== Pseudomonas aeruginosa PA14_02220 Putative chemotaxis transducer ==

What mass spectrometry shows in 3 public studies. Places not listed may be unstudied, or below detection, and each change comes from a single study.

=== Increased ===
* Pseudomonas aeruginosa PA14 liquid cultures | 10 h vs 1 h of growth | 1.7× (n=4)

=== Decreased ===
* Pseudomonas aeruginosa PA14 cells grown in metal-replete chemically defined medium | 10 µM calprotectin vs untreated | 1.8× (n=5)
* Pseudomonas aeruginosa UCBPP-PA14 cells in MOPS minimal medium | 24 h carbon starvation (after nitrogen starvation) vs 48 h nitrogen starvation | 1.8× (n=4)
* Pseudomonas aeruginosa UCBPP-PA14 cells in MOPS minimal medium | nutrient-replete growth vs 48 h nitrogen starvation | 20× (n=4)
* Pseudomonas aeruginosa PA14 liquid cultures | 3 h vs 1 h of growth | 2.6× (n=4)